rplC (Large ribosomal subunit protein uL3), Helicobacter pylori

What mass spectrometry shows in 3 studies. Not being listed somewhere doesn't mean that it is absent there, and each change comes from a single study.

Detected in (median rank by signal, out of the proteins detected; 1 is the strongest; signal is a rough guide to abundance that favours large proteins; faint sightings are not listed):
cultured cells: #100 of 1100 (3 studies, 95 to 750)

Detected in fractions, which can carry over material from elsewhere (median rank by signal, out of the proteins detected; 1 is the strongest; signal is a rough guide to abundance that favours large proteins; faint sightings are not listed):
cultured cells, shaving supernatant: #150 of 800 (1 study)

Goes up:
shaving supernatant of live Helicobacter pylori strain J99 cells | trypsin shaving vs no trypsin, 10 min, unfixed cells | 3.4x (n=4)
shaving supernatant of live Helicobacter pylori strain J99 cells | trypsin shaving vs no trypsin, 20 min, unfixed cells | 3x (n=4)
shaving supernatant of live Helicobacter pylori strain J99 cells | trypsin shaving vs no trypsin, 30 min, unfixed cells | 3.3x (n=4)
shaving supernatant of live Helicobacter pylori strain J99 cells | trypsin shaving vs no trypsin, 10 min, PFA-fixed cells | 1.8x (n=4)
Helicobacter pylori ATCC 43504 cultures | luteolin (32 ug/ml, 24 h) vs DMSO | 1.8x (n=3)